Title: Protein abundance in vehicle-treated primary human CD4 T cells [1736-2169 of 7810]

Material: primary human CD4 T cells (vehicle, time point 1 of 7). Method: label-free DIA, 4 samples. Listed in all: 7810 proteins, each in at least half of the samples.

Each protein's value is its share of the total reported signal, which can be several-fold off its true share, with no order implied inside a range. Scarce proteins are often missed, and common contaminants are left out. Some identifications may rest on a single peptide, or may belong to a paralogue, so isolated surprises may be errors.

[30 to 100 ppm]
- ABCF3
- ABRAXAS2
- ACAD9
- ACADS
- ADA
- ADI1
- AGA
- AGFG1
- AK4
- AKAP8
- ALAD
- ALDH6A1
- ALG5
- ALOX5AP
- AP2A2
- AP3S1
- APOBEC3C
- ARF4
- ARFGEF1
- ARHGAP9
- ARID1A
- ARL3
- ARL6IP4
- ARL8A
- ASF1A
- ASF1B
- ATP13A1
- ATP5F1C
- ATP6V0C
- ATP6V1E1
- BAG2
- BAZ1B
- BOP1
- C11orf68
- CALU
- CAMK4
- CAPZA2
- CARM1
- CARMIL2
- CASP8
- CBX1
- CBX5
- CCDC22
- CCDC47
- CCDC88B
- CDC123
- CDC73
- CDK11B
- CDK6
- CHAMP1
- CHCHD3
- CHERP
- CHMP1A
- CHMP5
- CHMP7
- CHP1
- CISD2
- CLNS1A
- CLPP
- CMAS
- CMTR1
- CNPY3
- COA4
- COPE
- COPS5
- CPSF2
- CPSF3
- CPSF4
- CTCF
- CTDP1
- CTSH
- CUL1
- CUL2
- CUL3
- CUL4A
- CWC15
- CWC27
- CYC1
- CYTH1
- CZIB
- DCUN1D1
- DDI2
- DDX42
- DENND1C
- DERL1
- DIDO1
- DNAJC8
- DPYD
- DSTN
- DYNC1LI2
- EBP
- EFL1
- EHD4
- EIF2B1
- EIF2B5
- EIF2D
- EIF4G2
- ELOB
- EMC1
- EPS15L1
- ERMP1
- EVI2B
- EXOSC10
- EXOSC9
- FAF1
- FAF2
- FAM98B
- FANCI
- FBXO7
- FHIP2A
- FHOD1
- FLOT2
- FNTA
- FSCN1
- FTSJ3
- FUNDC2
- GATD1
- GBP4
- GCA
- GCHFR
- GIMAP8
- GIT2
- GK
- GLB1
- GLMN
- GLTP
- GLYR1
- GMPPA
- GMPR2
- GNS
- GOLPH3
- GRHPR
- GRK2
- GSPT1
- GSTM3
- GTF2B
- GTPBP1
- HAVCR2
- HBS1L
- HDDC3
- HLA-DQA2
- HMGCS1
- HMGN4
- HSD17B4
- HVCN1
- IAH1
- IDH3B
- IDH3G
- ILVBL
- IRF3
- IRF4
- ISOC1
- ISYNA1
- ITPA
- ITSN2
- IWS1
- JTB
- KIF2C
- KIFC1
- KNTC1
- KTN1
- LGALS9
- LIG3
- LIMA1
- LIMS1
- LPCAT1
- LRRFIP2
- LSM14A
- LYRM7
- MAP2K4
- MBD2
- MCCC2
- MCMBP
- MESD
- METAP1
- MFSD10
- MMAB
- MMUT
- MPG
- MPP1
- MRPL13
- MRPL15
- MRPL16
- MRPL34
- MRPL37
- MRPL39
- MRPL40
- MRPL41
- MRPL47
- MRPL58
- MRPS34
- MRTO4
- MTHFD2
- MYO18A
- MYO9B
- MZB1
- N4BP2
- NAA15
- NAA25
- NAGK
- NBEAL2
- NBN
- NCF4
- NCK1
- NDUFA12
- NDUFA9
- NDUFAF3
- NDUFB3
- NDUFB4
- NDUFS6
- NEDD8
- NELFA
- NELFCD
- NFATC2IP
- NIPSNAP1
- NMI
- NPLOC4
- NT5DC1
- NTMT1
- NUCB1
- NUCB2
- NUDCD1
- NUP107
- NUP153
- NUP35
- NUP43
- NUP58
- NUP85
- OCIAD1
- OCIAD2
- OPTN
- OSBPL8
- OTULIN
- OVCA2
- OXA1L
- PAAF1
- PAFAH1B2
- PAIP1
- PAPOLA
- PBK
- PBXIP1
- PCYT1B
- PDCL3
- PDLIM2
- PDS5B
- PES1
- PEX11B
- PFN3
- PGAM5
- PGM2
- PICALM
- PIN4
- PITRM1
- PNKD
- POLD3
- POLR1A
- POLR2E
- POLR2G
- POP1
- POR
- PPAT
- PPIF
- PPM1A
- PPME1
- PPP1R12A
- PPP1R2
- PPP1R8
- PPP2R1B
- PPP3CC
- PPP4C
- PPP4R2
- PPP6R3
- PPT1
- PREB
- PRIM2
- PRKACB
- PRKCA
- PRKCH
- PRKD2
- PRPF3
- PRPSAP1
- PRRC1
- PSMD14
- PTCD3
- PTTG1IP
- PUM2
- PUS1
- QTRT1
- RAB10
- RAB21
- RAB27A
- RAB35
- RAB3GAP1
- RAB3GAP2
- RAB5B
- RAB5IF
- RABGGTA
- RABIF
- RAE1
- RANBP9
- RAP2B
- RASA3
- RASSF2
- RASSF5
- RBM10
- RBM26
- RBM42
- REEP5
- RER1
- RFC1
- RFTN1
- RHEB
- RIC8A
- RNASEH2C
- RNF113A
- RNF126
- ROCK2
- RPAP3
- RPIA
- RPS26
- RRP12
- RRP1B
- RTF1
- SAMD9
- SBF1
- SCAF11
- SCYL1
- SEC11A
- SEC16A
- SELENOF
- SELL
- SEPTIN8
- SERPINB8
- SFXN3
- SH2D1A
- SH3GL1
- SIN3A
- SIRPG
- SKAP1
- SKIC2
- SKIC3
- SLC16A3
- SLC2A1
- SLFN11
- SLK
- SMAP1
- SMARCA2
- SMARCD2
- SMG7
- SMNDC1
- SNRNP27
- SNRPA
- SNRPD1
- SNX17
- SNX2
- SNX9
- SPOCK2
- SRPK1
- SRPRA
- SRSF2
- SRSF6
- STAT2
- STK38
- STRN
- STX7
- STXBP3
- SUCLA2
- SUMF2
- SUMO1
- SUPT5H
- SUPT6H
- TAF15
- TARS2
- TBK1
- TDP1
- TECR
- TERF2
- TERF2IP
- THAP11
- THOC1
- THOP1
- THYN1
- TIA1
- TK1
- TKFC
- TM9SF2
- TMEM160
- TMEM214
- TMEM43
- TMX4
- TNFAIP8
- TOMM70
- TP53RK
- TPD52
- TRA2A
- TRBC1
- TRIP12
- TRNT1
- TSC22D4
- TSNAX
- TSR1
- TTC39C
- TUBB8
- UBE2D1/UBE2D4
- UBL4A
- UBXN4
- UNC119B
- UPF2
- UPP1
- USP10
- USP15
- USP47
- UTP14A
- VAMP5
- VAT1
- VPS13C
- VPS29
- WDHD1
- WDR33
- WDR36
- WDR44
- WDR5
- WDR77
- WNK1
- XAB2
- XPO7
- XRCC1
- XRN1
- YLPM1
- YTHDC1
- ZC3H11A
- ZNF207
- ZNF806
- ZPR1